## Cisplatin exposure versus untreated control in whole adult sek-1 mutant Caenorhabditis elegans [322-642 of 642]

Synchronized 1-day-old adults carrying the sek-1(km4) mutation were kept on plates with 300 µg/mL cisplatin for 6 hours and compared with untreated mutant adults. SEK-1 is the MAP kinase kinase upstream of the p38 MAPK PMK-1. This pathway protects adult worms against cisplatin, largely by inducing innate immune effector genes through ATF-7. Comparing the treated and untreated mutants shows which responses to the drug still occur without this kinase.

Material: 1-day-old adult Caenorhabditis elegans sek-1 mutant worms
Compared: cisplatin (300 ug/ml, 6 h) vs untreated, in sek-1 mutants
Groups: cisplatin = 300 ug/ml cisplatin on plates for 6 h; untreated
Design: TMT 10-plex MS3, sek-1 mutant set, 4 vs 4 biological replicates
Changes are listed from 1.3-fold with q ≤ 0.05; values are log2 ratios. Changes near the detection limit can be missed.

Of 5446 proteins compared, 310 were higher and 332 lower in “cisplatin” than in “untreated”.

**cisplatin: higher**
WD repeat-containing protein 48 homolog (wdr-48) [+0.5, 4/4 agree, q=0.0003]
Probable UDP-N-acetylglucosamine pyrophosphorylase (C36A4.4) [+0.5, 4/4 agree, q=0.001]
Decapping nuclease (CELE_M01G12.9) [+0.5, 4/4 agree, q=0.0006]
SKP2 (S phase Kinase associated Protein Two) homolog (skpt-1) [+0.5, 4/4 agree, q=0.006]
DNA replication licensing factor mcm-6 (mcm-6) [+0.5, 4/4 agree, q=0.04]
Galectin (CELE_W04B5.3) [+0.5, 4/4 agree, q=0.0001]
Protein-tyrosine-phosphatase (ptp-3) [+0.5, 4/4 agree, q=0.01]
Acetyl-CoA hydrolase (CELE_ZK1320.9) [+0.5, 4/4 agree, q=0.001]
Spindle assembly abnormal protein 5 (sas-5) [+0.5, 4/4 agree, q=0.04]
Polycomb protein mes-6 (mes-6) [+0.5, 4/4 agree, q=0.0009]
Protein pid-3 (pid-3) [+0.5, 4/4 agree, q=7e-05]
GTP-binding protein cgp-1 (cgp-1) [+0.5, 4/4 agree, q=0.04]
RING-type domain-containing protein (CELE_T24D1.2) [+0.5, 4/4 agree, q=0.03]
Dorsal Intercalation and Elongation defect (die-1) [+0.5, 4/4 agree, q=0.04]
RFC (DNA replication factor) family (rfc-2) [+0.5, 4/4 agree, q=0.02]
SCP domain-containing protein (C07A4.3) [+0.5, 4/4 agree, q=0.03]
Lysozyme-like protein 7 (lys-7) [+0.5, 4/4 agree, q=0.0004]
Probable replication factor A 73 kDa subunit (rpa-1) [+0.5, 4/4 agree, q=0.007]
Protein SPT2 homolog (CELE_T05A12.3) [+0.5, 4/4 agree, q=0.02]
Ribonuclease H2 subunit B wHTH domain-containing protein (CELE_F21D5.6) [+0.5, 4/4 agree, q=0.004]
Poly(A) RNA polymerase gld-4 (gld-4) [+0.5, 4/4 agree, q=0.003]
SWI/SNF nucleosome remodeling complex component (swsn-9) [+0.5, 4/4 agree, q=0.01]
N-acetyltransferase ESCO2 (CELE_F08F8.4) [+0.5, 4/4 agree, q=0.03]
Protein HIstidine Phosphatase (phip-1) [+0.5, 4/4 agree, q=0.02]
Septin (unc-59) [+0.5, 4/4 agree, q=0.0009]
Membrane-associated tyrosine- and threonine-specific cdc2-inhibitory kinase wee-1.3 (wee-1.3) [+0.5, 4/4 agree, q=0.0004]
SNF chromatin remodeling Complex component (snfc-5) [+0.5, 4/4 agree, q=0.002]
WD repeat-containing protein fzy-1 (fzy-1) [+0.5, 4/4 agree, q=0.02]
Replication factor C subunit 4 (rfc-4) [+0.5, 4/4 agree, q=0.0005]
DNA helicase (mcm-7) [+0.5, 4/4 agree, q=0.002]
Origin recognition complex subunit 2 (orc-2) [+0.5, 4/4 agree, q=0.02]
C. Elegans Y-box (cey-3) [+0.5, 4/4 agree, q=0.03]
Putative zinc finger protein F44E2.7 (F44E2.7) [+0.5, 4/4 agree, q=0.009]
Histone deacetylase (hda-3) [+0.5, 4/4 agree, q=0.0006]
Uncharacterized oxidoreductase F53C11.3 (decr-1.1) [+0.5, 4/4 agree, q=8e-05]
ATP-citrate synthase (acly-2) [+0.5, 4/4 agree, q=0.0002]
YitH/HolE acetyltransferase (GNAT) domain-containing protein (CELE_ZK228.3) [+0.5, 4/4 agree, q=0.0005]
Chromatin-remodeling complex ATPase chain isw-1 (isw-1) [+0.5, 4/4 agree, q=0.0008]
beta-ketoacyl-[acyl-carrier-protein] synthase I (CELE_F10G8.9) [+0.5, 4/4 agree, q=0.004]
Very Early Transcript (vet-6) [+0.5, 4/4 agree, q=0.006]
M-phase inducer phosphatase cdc-25.1 (cdc-25.1) [+0.5, 4/4 agree, q=0.01]
Uracil-DNA glycosylase (ung-1) [+0.5, 4/4 agree, q=0.008]
Amine oxidase (C34H4.1) [+0.5, 4/4 agree, q=0.02]
ARC105/Med15 mediator subunit C-terminal domain-containing protein (CELE_Y75B8A.8) [+0.5, 4/4 agree, q=0.006]
ASpartyl Protease (asp-12) [+0.5, 4/4 agree, q=0.03]
Pre-mRNA-processing factor 39 (CELE_F25B4.5) [+0.5, 4/4 agree, q=0.002]
Calponin-homology (CH) domain-containing protein (aspm-1) [+0.5, 4/4 agree, q=0.0008]
Alcohol dehydrogenase 1 (adh-1) [+0.5, 4/4 agree, q=0.01]
Charged multivesicular body protein 7 (CELE_T24B8.2) [+0.5, 4/4 agree, q=0.002]
DNaJ domain (Prokaryotic heat shock protein) (dnj-23) [+0.5, 4/4 agree, q=0.004]
Deubiquitylating with USP/UBP and OTU domains (duo-1) [+0.5, 4/4 agree, q=0.04]
MFS domain-containing protein (C42C1.8) [+0.5, 4/4 agree, q=0.007]
Beta'-coat protein (CELE_Y41C4A.32) [+0.5, 4/4 agree, q=0.0008]
Histone-lysine N-methyltransferase mes-2 (mes-2) [+0.5, 4/4 agree, q=0.01]
Enoyl-CoA Hydratase (ech-1.1) [+0.5, 4/4 agree, q=0.005]
ATP-dependent RNA helicase glh-2 (glh-2) [+0.5, 4/4 agree, q=0.0006]
Peptidase S1 domain-containing protein (CELE_F48E3.4) [+0.5, 4/4 agree, q=0.0003]
NADH:flavin oxidoreductase/NADH oxidase N-terminal domain-containing protein (CELE_F56D5.3) [+0.5, 4/4 agree, q=0.003]
Perilipin-1 homolog (plin-1) [+0.5, 4/4 agree, q=0.0003]
DIOX_N domain-containing protein (lin-40) [+0.5, 4/4 agree, q=0.0003]
Ubiquitin carboxyl-terminal hydrolase usp-48 (usp-48) [+0.5, 4/4 agree, q=0.002]
Phosphatidylinositol 3-kinase age-1 (age-1) [+0.5, 4/4 agree, q=0.02]
Transmembrane protein 185B (CELE_Y116A8C.9) [+0.5, 4/4 agree, q=0.008]
ATP-dependent Clp protease ATP-binding subunit clpX-like, mitochondrial (CELE_D2030.2) [+0.5, 4/4 agree, q=0.0002]
ORC (Origin Recognition Complex) subunit (orc-4) [+0.5, 4/4 agree, q=0.002]
HTH OST-type domain-containing protein (CELE_D1081.7) [+0.5, 4/4 agree, q=0.003]
Tat-binding homolog 7 (lex-1) [+0.5, 4/4 agree, q=0.02]
Sorting NeXin (snx-3) [+0.5, 4/4 agree, q=0.0008]
Ulp1 protease family, C-terminal catalytic domain containing protein (CELE_Y94H6A.10) [+0.5, 4/4 agree, q=0.03]
RFC (DNA replication factor) family (rfc-3) [+0.5, 4/4 agree, q=0.0003]
Uncharacterized protein (tag-325) [+0.5, 4/4 agree, q=0.03]
RIN (Ras/Rab INteractor) homolog (rin-1) [+0.5, 4/4 agree, q=0.03]
Ribonuclease H2 subunit A (rnh-2) [+0.5, 4/4 agree, q=0.0003]
Host cell factor homolog hcf-1 (hcf-1) [+0.5, 4/4 agree, q=0.02]
IWS1-like protein (F13B12.1) [+0.5, 4/4 agree, q=0.004]
Chitin-binding type-2 domain-containing protein (C39D10.7) [+0.5, 4/4 agree, q=0.0004]
Cyclin-dependent kinase 1 (cdk-1) [+0.4, 4/4 agree, q=0.03]
Receptor Mediated Endocytosis (rme-2) [+0.4, 4/4 agree, q=0.02]
Histone acetyltransferase (mys-2) [+0.4, 4/4 agree, q=0.005]
MoRTal germline (mrt-1) [+0.4, 4/4 agree, q=0.04]
Kinetochore null protein 2 (knl-2) [+0.4, 4/4 agree, q=0.04]
Anillin-like protein 2 (ani-2) [+0.4, 4/4 agree, q=0.01]
Kinetochore protein ndc-80 (ndc-80) [+0.4, 4/4 agree, q=0.002]
Protein Skeletor (CELE_F20D1.3) [+0.4, 4/4 agree, q=0.007]
RAL (Ras-related GTPase) homolog (ral-1) [+0.4, 4/4 agree, q=0.0009]
Maternal embryonic leucine zipper kinase (pig-1) [+0.4, 4/4 agree, q=0.01]
Putative dihydrofolate reductase (dhfr-1) [+0.4, 4/4 agree, q=0.02]
Structural maintenance of chromosomes protein 4 (smc-4) [+0.4, 4/4 agree, q=0.0002]
Ubiquitin-conjugating enzyme E2 25 (ubc-25) [+0.4, 4/4 agree, q=0.008]
UTX (Ubiquitously transcribed TPR on X) homolog (utx-1) [+0.4, 4/4 agree, q=0.02]
Mitotic checkpoint protein bub-3 (bub-3) [+0.4, 4/4 agree, q=0.05]
Intracellular phospholipase A2 (ipla-2) [+0.4, 4/4 agree, q=0.01]
MSH (MutS Homolog) family (msh-6) [+0.4, 4/4 agree, q=0.0003]
Mitotic chromosome and X-chromosome-associated protein mix-1 (mix-1) [+0.4, 4/4 agree, q=0.0002]
SAP domain-containing protein (C39E9.12) [+0.4, 4/4 agree, q=0.02]
Probable inactive acireductone dioxygenase 1 (T01D1.4) [+0.4, 4/4 agree, q=0.0003]
Protein zwilch homolog (zwl-1) [+0.4, 4/4 agree, q=0.003]
MFS domain-containing protein (C27A7.6) [+0.4, 4/4 agree, q=0.03]
Regulator of spindle assembly protein 2 (rsa-2) [+0.4, 4/4 agree, q=0.01]
C3H1-type domain-containing protein (mex-1) [+0.4, 4/4 agree, q=0.005]
Small ribosomal subunit protein eS27 (rps-27) [+0.4, 4/4 agree, q=0.01]
Protein timeless homolog (tim-1) [+0.4, 4/4 agree, q=0.03]
E3 ubiquitin-protein ligase E3D (CELE_Y71H2AM.3) [+0.4, 4/4 agree, q=0.004]
Septin-type G domain-containing protein (unc-61) [+0.4, 4/4 agree, q=0.005]
Probable 2-oxoadipate dehydrogenase complex component E1 homolog (ogdh-2) [+0.4, 4/4 agree, q=0.0002]
C-type LECtin (clec-209) [+0.4, 4/4 agree, q=0.03]
T20D4.11-like domain-containing protein (CELE_D1086.1) [+0.4, 4/4 agree, q=0.04]
Protein HIRA (hira-1) [+0.4, 4/4 agree, q=0.006]
Glutamine-Fructose 6-phosphate AminoTransferase homolog (gfat-1) [+0.4, 4/4 agree, q=0.04]
MO25-like protein 2 (mop-25.2) [+0.4, 4/4 agree, q=0.0003]
Protein kinase C (pkc-2) [+0.4, 4/4 agree, q=0.02]
ARID domain-containing protein (let-526) [+0.4, 4/4 agree, q=0.02]
Serpin domain-containing protein (srp-2) [+0.4, 4/4 agree, q=0.0007]
Nucleoside-diphosphatase uda-1 (uda-1) [+0.4, 4/4 agree, q=0.02]
Flap endonuclease 1 (crn-1) [+0.4, 4/4 agree, q=0.0005]
Uncharacterized protein (CELE_Y47D3A.20) [+0.4, 4/4 agree, q=0.02]
Chromosome condensation protein dpy-27 (dpy-27) [+0.4, 4/4 agree, q=0.03]
P-granule-associated protein deps-1 (deps-1) [+0.4, 4/4 agree, q=0.0005]
Condensin-2 complex subunit kle-2 (kle-2) [+0.4, 4/4 agree, q=0.02]
Cation transporting ATPase (catp-1) [+0.4, 4/4 agree, q=0.04]
Serine/threonine-protein kinase RIO3 (riok-3) [+0.4, 4/4 agree, q=0.003]
Anaphase-promoting complex subunit 1 (mat-2) [+0.4, 4/4 agree, q=0.004]
C. Elegans Y-box (cey-2) [+0.4, 4/4 agree, q=0.04]
DUF833-domain-containing protein (CELE_Y80D3A.9) [+0.4, 4/4 agree, q=0.0006]
C2H2-type domain-containing protein (CELE_Y14H12B.1) [+0.4, 4/4 agree, q=0.04]
Mitotic checkpoint serine/threonine-protein kinase bub-1 (bub-1) [+0.4, 4/4 agree, q=0.0006]
Flocculation protein FLO11 (CELE_Y55B1AR.2) [+0.4, 4/4 agree, q=0.03]
Probable DNA polymerase delta small subunit (F12F6.7) [+0.4, 4/4 agree, q=0.02]
Proteasome subunit beta type-3 (pbs-3) [+0.4, 4/4 agree, q=0.05]
C-type LECtin (clec-60) [+0.4, 4/4 agree, q=0.004]
IntraMembrane Protease (IMPAS) family (imp-1) [+0.4, 4/4 agree, q=0.02]
Nuclear protein localization protein 4 homolog 1 (npl-4.1) [+0.4, 4/4 agree, q=0.001]
DNA polymerase (pole-1) [+0.4, 4/4 agree, q=0.02]
Histone deacetylase 1 (hda-1) [+0.4, 4/4 agree, q=0.007]
DeHydrogenases, Short chain (dhs-11) [+0.4, 4/4 agree, q=0.001]
Zinc phosphodiesterase ELAC protein 2 homolog (hoe-1) [+0.4, 4/4 agree, q=0.0004]
ECT2 (Mammalian Rho GEF) homolog (ect-2) [+0.4, 4/4 agree, q=0.02]
MOSC domain-containing protein (CELE_F56A11.5) [+0.4, 4/4 agree, q=0.02]
Small Nuclear RibonucleoProtein homolog (snrp-40.1) [+0.4, 4/4 agree, q=0.002]
Embryonic developmental protein tofu-6 (tofu-6) [+0.4, 4/4 agree, q=0.009]
Tyramine beta-hydroxylase (tbh-1) [+0.4, 4/4 agree, q=0.002]
R3H-associated N-terminal domain-containing protein (CELE_Y46G5A.18) [+0.4, 4/4 agree, q=0.04]
CYtoKinesis defect (cyk-4) [+0.4, 4/4 agree, q=0.02]
Spindle apparatus protein lin-5 (lin-5) [+0.4, 4/4 agree, q=0.03]
Protein hsr-9 (hsr-9) [+0.4, 4/4 agree, q=0.04]
Suppressor of aph-1 (sao-1) [+0.4, 4/4 agree, q=0.02]
Autophagic-related protein 16.2 (atg-16.2) [+0.4, 4/4 agree, q=0.03]
Catalase-2 (ctl-1) [+0.4, 4/4 agree, q=0.02]
Actin-Related Proteins (arp-11) [+0.4, 4/4 agree, q=0.01]
DNaJ domain (Prokaryotic heat shock protein) (dnj-22) [+0.4, 4/4 agree, q=0.03]

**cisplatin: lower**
DUF19 domain-containing protein (CELE_F53H4.2) [-0.6, 4/4 agree, q=0.01]
Putative glucosylceramidase 1 (gba-1) [-0.6, 4/4 agree, q=0.0005]
Peptidase C1A papain C-terminal domain-containing protein (CELE_F32H5.1) [-0.6, 4/4 agree, q=0.007]
Protein lin-36 (lin-36) [-0.6, 4/4 agree, q=0.04]
Uncharacterized protein (CELE_F58D5.7) [-0.6, 4/4 agree, q=0.03]
Cathepsin B-like cysteine proteinase 4 (cpr-4) [-0.6, 4/4 agree, q=0.0001]
Bublin coiled-coil protein (bbln-1) [-0.6, 4/4 agree, q=0.007]
Protein cab-1 (cab-1) [-0.6, 4/4 agree, q=0.01]
ACB domain-containing protein (CELE_Y71H2B.1) [-0.6, 4/4 agree, q=0.03]
Aspartic protease 6 (asp-6) [-0.6, 4/4 agree, q=0.007]
Peptidase M14 carboxypeptidase A domain-containing protein (CELE_F02D8.4) [-0.6, 4/4 agree, q=0.0002]
C-type LECtin (clec-10) [-0.6, 4/4 agree, q=0.02]
Protein TolB (tag-10) [-0.6, 4/4 agree, q=0.0002]
BTB (Broad/complex/Tramtrack/Bric a brac) domain protein (btb-20) [-0.6, 4/4 agree, q=0.0004]
LYSozyme (lys-8) [-0.6, 4/4 agree, q=0.0004]
TFIIS central domain-containing protein (CELE_F59E12.9) [-0.6, 4/4 agree, q=0.03]
WH2 domain-containing protein (CELE_Y56A3A.6) [-0.6, 4/4 agree, q=0.04]
C-type LECtin (clec-85) [-0.6, 4/4 agree, q=0.05]
GILT-like protein C02D5.2 (C02D5.2) [-0.6, 4/4 agree, q=0.005]
DeHydrogenases, Short chain (C55A6.7) [-0.6, 4/4 agree, q=0.002]
Outer kinetochore KNL1 complex subunit knl-1 (knl-1) [-0.6, 4/4 agree, q=0.008]
C-type LECtin (clec-71) [-0.6, 4/4 agree, q=0.04]
Intestinal acid phosphatase (pho-1) [-0.6, 4/4 agree, q=0.0002]
NEPrilysin metallopeptidase family (nep-22) [-0.6, 4/4 agree, q=7e-05]
UDP-GlucuronosylTransferase (ugt-41) [-0.6, 4/4 agree, q=0.04]
Patterned Expression Site (pes-4) [-0.6, 4/4 agree, q=0.002]
GM2 Activator Protein family member (C34E7.4) [-0.6, 4/4 agree, q=0.01]
Nucleolar protein dao-5 (dao-5) [-0.6, 4/4 agree, q=0.008]
SXP/RAL-2 family protein Ani s 5-like cation-binding domain-containing protein (CELE_T17H7.1) [-0.6, 4/4 agree, q=0.02]
Gamma-glutamyltranspeptidase 1 (CELE_H14N18.4) [-0.6, 4/4 agree, q=0.0002]
ANK_REP_REGION domain-containing protein (CELE_T28D6.4) [-0.6, 3/3 agree, q=0.009]
NOmpA Homolog (Drosophila nompA: no mechanoreceptor potential A) (noah-2) [-0.6, 4/4 agree, q=0.005]
N-acetylgalactosaminide beta-1,3-galactosyltransferase (CELE_W09D10.5) [-0.6, 4/4 agree, q=0.0002]
Lipoprotein (CELE_Y43F8A.2) [-0.6, 4/4 agree, q=0.0001]
Growth-regulating factor (CELE_ZK470.2) [-0.6, 4/4 agree, q=0.004]
AAA+ ATPase domain-containing protein (C10G11.8) [-0.6, 4/4 agree, q=0.01]
Fungal lipase-type domain-containing protein (CELE_Y49E10.18) [-0.6, 4/4 agree, q=0.03]
RAP domain-containing protein (C04E6.11) [-0.6, 4/4 agree, q=0.0007]
Probable methylenetetrahydrofolate reductase (NADPH) (mthf-1) [-0.6, 4/4 agree, q=0.0005]
C-type LECtin (clec-83) [-0.6, 4/4 agree, q=0.002]
AMP-Activated protein Kinase Gamma subunit (aakg-5) [-0.6, 4/4 agree, q=0.05]
Neuroendocrine convertase 2 (egl-3) [-0.6, 4/4 agree, q=0.0004]
Putative nudix hydrolase 1 (ndx-1) [-0.6, 4/4 agree, q=0.002]
Aldehyde dehydrogenase (alh-5) [-0.5, 4/4 agree, q=0.0009]
UBA domain-containing protein (spe-48) [-0.5, 4/4 agree, q=0.003]
Probable cytochrome c 2.2 (cyc-2.2) [-0.5, 4/4 agree, q=0.0003]
Sperm COMPetition (comp-1) [-0.5, 4/4 agree, q=0.01]
Uncharacterized protein (CELE_T23F2.2) [-0.5, 4/4 agree, q=0.008]
Uncharacterized monothiol glutaredoxin F10D7.3 (F10D7.3) [-0.5, 4/4 agree, q=0.0002]
Fatty Acid/Retinol binding protein (far-7) [-0.5, 4/4 agree, q=0.04]
DUF19 domain-containing protein (CELE_T02B11.3) [-0.5, 4/4 agree, q=0.003]
Cystatin (C39B5.5) [-0.5, 4/4 agree, q=0.0001]
Schlafen-like protein 2 (tofu-2) [-0.5, 4/4 agree, q=0.05]
Acetyl-coenzyme A synthetase (acs-19) [-0.5, 4/4 agree, q=0.0008]
Putative complexin-1 (cpx-1) [-0.5, 4/4 agree, q=0.004]
TRanslocon-Associated Protein (trap-1) [-0.5, 4/4 agree, q=0.002]
BTAF (TBP-associated factor) homolog (btf-1) [-0.5, 4/4 agree, q=0.0007]
Leucine-rich repeat serine/threonine-protein kinase 1 (lrk-1) [-0.5, 4/4 agree, q=0.03]
Histone-lysine N-methyltransferase set-18 (set-18) [-0.5, 4/4 agree, q=0.0003]
Glycosyltransferase 25 family member (CELE_D2045.9) [-0.5, 4/4 agree, q=0.03]
Activin_recp domain-containing protein (C15C7.4) [-0.5, 4/4 agree, q=0.001]
EGF-like domain-containing protein (CELE_F40A3.2) [-0.5, 4/4 agree, q=0.0008]
SPINster (Drosophila lysosomal permease) homolog (spin-1) [-0.5, 4/4 agree, q=0.03]
PON (Paraoxonase) and MEC-6 Like (poml-3) [-0.5, 4/4 agree, q=0.01]
Peptidyl-prolyl cis-trans isomerase 6 (cyn-6) [-0.5, 4/4 agree, q=0.02]
Fatty Acid CoA Synthetase family (acs-10) [-0.5, 4/4 agree, q=0.0004]
Dauer or Aging adult Overexpression (dao-2) [-0.5, 4/4 agree, q=0.04]
Eukaryotic translation initiation factor 5A-2 (iff-2) [-0.5, 4/4 agree, q=0.02]
Coiled-coil domain-containing protein (CELE_F32H2.7) [-0.5, 4/4 agree, q=0.001]
EGF-like domain-containing protein (C05D12.3) [-0.5, 4/4 agree, q=0.0004]
Putative cystathionine gamma-lyase 2 (cth-2) [-0.5, 4/4 agree, q=0.01]
PhosphatidylSerine SYnthase (pssy-1) [-0.5, 4/4 agree, q=0.04]
Acid Alpha Glucosidase Relate (aagr-4) [-0.5, 4/4 agree, q=0.02]
COLlagen (col-184) [-0.5, 4/4 agree, q=0.001]
DUF19 domain-containing protein (CELE_K10C2.8) [-0.5, 4/4 agree, q=0.002]
Major sperm protein (hpo-28) [-0.5, 4/4 agree, q=0.001]
Uncharacterized protein (C50B8.6) [-0.5, 4/4 agree, q=0.03]
Carboxypeptidase (CELE_K10C2.1) [-0.5, 4/4 agree, q=0.0002]
Uncharacterized protein ZK1307.1 (ZK1307.1) [-0.5, 4/4 agree, q=0.004]
Zinc transporter ttm-1 (ttm-1) [-0.5, 4/4 agree, q=0.02]
Uncharacterized protein F07F6.4 (F07F6.4) [-0.5, 4/4 agree, q=0.0005]
E3 ubiquitin-protein ligase siah-1 (siah-1) [-0.5, 4/4 agree, q=0.01]
Pept_C1 domain-containing protein (CELE_R07E3.1) [-0.5, 4/4 agree, q=0.002]
NOmpA Homolog (Drosophila nompA: no mechanoreceptor potential A) (noah-1) [-0.5, 4/4 agree, q=0.01]
Pyridoxal phosphate homeostasis protein (F09E5.8) [-0.5, 4/4 agree, q=0.003]
FAM192A/Fyv6 N-terminal domain-containing protein (C25A1.1) [-0.5, 4/4 agree, q=0.0001]
Probable S-adenosylmethionine synthase 1 (sams-1) [-0.5, 4/4 agree, q=0.003]
Malate dehydrogenase (CELE_F36A2.3) [-0.5, 4/4 agree, q=0.04]
Notch ligand osm-11 (osm-11) [-0.5, 4/4 agree, q=0.05]
Probable methionine synthase (metr-1) [-0.5, 4/4 agree, q=0.0005]
DumPY: shorter than wild-type (dpy-11) [-0.5, 4/4 agree, q=0.0006]
Fatty Acid SyNthase (fasn-1) [-0.5, 4/4 agree, q=0.0003]
Sensitive to high expression protein 9, mitochondrial (C01H6.8) [-0.5, 4/4 agree, q=0.002]
Protein-tyrosine-phosphatase (CELE_K09F6.3) [-0.5, 4/4 agree, q=0.003]
DNaJ domain (Prokaryotic heat shock protein) (dnj-27) [-0.5, 4/4 agree, q=0.002]
N-acetyltransferase domain-containing protein (CELE_F21C10.9) [-0.5, 4/4 agree, q=0.004]
Methylmalonic aciduria and homocystinuria type D homolog, mitochondrial (CELE_Y76A2B.5) [-0.5, 4/4 agree, q=0.009]
Putative cytosolic 5'-nucleotidase 3 (F25B5.3) [-0.5, 4/4 agree, q=0.04]
Zyxin (zyx-1) [-0.5, 4/4 agree, q=0.002]
Protein kinase domain-containing protein (CELE_T01G5.1) [-0.5, 4/4 agree, q=0.004]
Tyrosine-protein phosphatase domain-containing protein (C43E11.5) [-0.5, 4/4 agree, q=0.009]
Microtubule-associated protein (ptl-1) [-0.5, 4/4 agree, q=0.002]
Translocon-associated protein subunit beta (trap-2) [-0.5, 4/4 agree, q=0.02]
BTB domain-containing protein (CELE_R09A1.2) [-0.5, 4/4 agree, q=0.008]
Major sperm protein (CELE_K05F1.9) [-0.5, 4/4 agree, q=0.0007]
MARVEL domain-containing protein (C39H7.4) [-0.5, 4/4 agree, q=0.01]
Protein patched homolog 3 (ptc-3) [-0.5, 4/4 agree, q=0.02]
C-type LECtin (clec-150) [-0.5, 4/4 agree, q=0.007]
Thymidylate kinase (dtmk-1) [-0.4, 4/4 agree, q=0.009]
Uncharacterized protein (unc-52) [-0.4, 4/4 agree, q=0.03]
DUF148 domain-containing protein (CELE_Y47G6A.15) [-0.4, 4/4 agree, q=0.002]
DeHydrogenases, Short chain (C30G12.2) [-0.4, 4/4 agree, q=0.005]
CRAL-TRIO domain-containing protein (CELE_T03F7.7) [-0.4, 4/4 agree, q=0.004]
Protein CASP (ceh-44) [-0.4, 4/4 agree, q=0.04]
Acyl-coenzyme A oxidase acox-1.2 (acox-1.2) [-0.4, 4/4 agree, q=0.008]
WH1 domain-containing protein (B0280.13) [-0.4, 4/4 agree, q=0.009]
BAI1-associated protein 3 (CELE_F54G2.1) [-0.4, 4/4 agree, q=0.001]
BSD domain-containing protein (CELE_R02D3.3) [-0.4, 4/4 agree, q=0.02]
Protein abhd-3.2 (abhd-3.2) [-0.4, 4/4 agree, q=0.002]
Leucine-rich repeat protein soc-2 (soc-2) [-0.4, 4/4 agree, q=0.0005]
SET (Trithorax/polycomb) domain containing (set-27) [-0.4, 4/4 agree, q=0.0002]
Guanosine-3',5'-bis(diphosphate) 3'-pyrophosphohydrolase MESH1 (CELE_ZK909.3) [-0.4, 4/4 agree, q=0.004]
Uncharacterized protein (CELE_Y46G5A.14) [-0.4, 4/4 agree, q=0.02]
Ankyrin repeat-containing protein F37A4.4 (F37A4.4) [-0.4, 4/4 agree, q=0.03]
Sodium/hydrogen exchanger (nhx-4) [-0.4, 4/4 agree, q=0.008]
Sulfhydryl oxidase (CELE_F47B7.2) [-0.4, 4/4 agree, q=0.0009]
Uncharacterized protein (asd-2) [-0.4, 4/4 agree, q=0.008]
SYM-1 protein (sym-1) [-0.4, 4/4 agree, q=0.002]
Probable peptidylglycine alpha-hydroxylating monooxygenase 1 (pghm-1) [-0.4, 4/4 agree, q=0.001]
dTDP-D-glucose 4,6-dehydratase (C01F1.3) [-0.4, 4/4 agree, q=0.001]
Nuclear hormone receptor family member nhr-69 (nhr-69) [-0.4, 4/4 agree, q=0.001]
Uncharacterized protein (C15F1.1) [-0.4, 4/4 agree, q=0.03]
RING-type domain-containing protein (CELE_ZK1240.2) [-0.4, 4/4 agree, q=0.005]
TropoNin T (tnt-3) [-0.4, 4/4 agree, q=0.0007]
Modifier Of Apl-1 activity (moa-1) [-0.4, 4/4 agree, q=0.02]
EGF-like domain-containing protein (C09F9.2) [-0.4, 4/4 agree, q=0.001]
Small subunit of serine palmitoyltransferase (CELE_F13H10.8) [-0.4, 4/4 agree, q=0.03]
Peroxidase mlt-7 (mlt-7) [-0.4, 4/4 agree, q=0.01]
Tryptophan 2,3-dioxygenase (tdo-2) [-0.4, 4/4 agree, q=0.01]
Zinc finger, HIT-type (zhit-3) [-0.4, 4/4 agree, q=0.0004]
L-threonine 3-dehydrogenase, mitochondrial (CELE_F08F3.4) [-0.4, 4/4 agree, q=0.001]
CUB-like domain-containing protein (C29F3.7) [-0.4, 4/4 agree, q=0.01]
Saposin B-type domain-containing protein (CELE_Y106G6H.1) [-0.4, 4/4 agree, q=0.006]
RING-type domain-containing protein (CELE_F57C12.2) [-0.4, 4/4 agree, q=0.03]
Uncharacterized RING finger protein C32D5.10 (C32D5.10) [-0.4, 4/4 agree, q=0.001]
Protein-lysine N-methyltransferase M142.8 (M142.8) [-0.4, 4/4 agree, q=0.03]
Putative polypeptide N-acetylgalactosaminyltransferase 11 (gly-11) [-0.4, 4/4 agree, q=0.003]
Transmembrane cell adhesion receptor mua-3 (mua-3) [-0.4, 4/4 agree, q=0.002]
Acetyl-CoA carboxylase (pod-2) [-0.4, 4/4 agree, q=0.002]
RING finger protein nhl-1 (nhl-1) [-0.4, 4/4 agree, q=0.009]
GOST seven transmembrane domain-containing protein (C15H9.5) [-0.4, 4/4 agree, q=0.03]
GTP binding protein (ras-2) [-0.4, 4/4 agree, q=0.002]
NAD(P)-binding domain-containing protein (CELE_Y71G12B.6) [-0.4, 4/4 agree, q=0.01]
CUB_2 domain-containing protein (CELE_ZK6.11) [-0.4, 4/4 agree, q=0.002]
Domain of unknown function DX domain-containing protein (CELE_T10E9.4) [-0.4, 4/4 agree, q=0.0004]
UPF0375 protein Y45F10C.4 (Y45F10C.4) [-0.4, 4/4 agree, q=0.05]
MUTator (mut-14) [-0.4, 4/4 agree, q=0.002]
Long chain fatty acid elongase 1 (elo-1) [-0.4, 4/4 agree, q=0.006]
Major sperm protein (CELE_R10E9.2) [-0.4, 4/4 agree, q=0.03]
Uncharacterized protein R05D3.9 (R05D3.9/R05D3.10) [-0.4, 4/4 agree, q=0.02]
SNF-related serine/threonine-protein kinase (CELE_ZK524.4) [-0.4, 4/4 agree, q=0.02]
Fibronectin type-III domain-containing protein (CELE_ZC374.2) [-0.4, 4/4 agree, q=0.03]
Domain of unknown function WSN domain-containing protein (CELE_K02F6.3) [-0.4, 4/4 agree, q=0.04]
PaTched Related family (ptr-23) [-0.4, 4/4 agree, q=0.005]
SH2 domain-containing protein (CELE_F32B6.4) [-0.4, 4/4 agree, q=0.003]
Regulator of Microtubule Dynamics (rmd-3) [-0.4, 4/4 agree, q=0.0004]
CHK kinase-like domain-containing protein (C50F4.1) [-0.4, 4/4 agree, q=0.04]
Beta-arrestin arr-1 (arr-1) [-0.4, 4/4 agree, q=0.003]
Serine/threonine-protein phosphatase 2B catalytic subunit (tax-6) [-0.4, 4/4 agree, q=0.0005]
RNA-binding protein pno-1 (pno-1) [-0.4, 4/4 agree, q=0.04]
Resistance to inhibitors of cholinesterase protein 3 (ric-3) [-0.4, 4/4 agree, q=0.0009]